Eukaryotic translation initiation factor 5A (EIF5A), Chlamydomonas reinhardtii

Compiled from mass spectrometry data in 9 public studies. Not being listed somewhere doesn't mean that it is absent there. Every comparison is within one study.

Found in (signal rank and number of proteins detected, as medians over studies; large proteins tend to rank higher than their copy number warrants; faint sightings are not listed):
* cultured cells | rank 380 of 1900 (9 studies, middle half 220 to 480)

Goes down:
* 0.2 M NaCl for 18 h vs time-matched control without added NaCl — cultures of Chlamydomonas reinhardtii low-starch strain CC-4325 sta1-1 grown in TAP medium — 1.3-fold (n=2)

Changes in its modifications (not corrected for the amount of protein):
* S2 phosphorylation (CHLRE_02g097400v5): high light for 24 h vs normal light — Chlamydomonas reinhardtii cells grown photoautotrophically in TP medium (strains CC-124, CC-125 and CC-4375 IFT46::YFP) — 9-fold higher (n=12)